== EGM_10585 Glucose-methanol-choline oxidoreductase N-terminal domain-containing protein in Macaca fascicularis ==

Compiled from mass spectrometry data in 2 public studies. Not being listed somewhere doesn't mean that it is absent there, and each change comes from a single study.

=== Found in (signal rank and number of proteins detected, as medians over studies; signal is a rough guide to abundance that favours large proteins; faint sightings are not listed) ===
liver	no. 480 of 4300 (1 study)
spinal cord	no. 760 of 5200 (1 study)
cerebral cortex	no. 1600 of 5300 (1 study)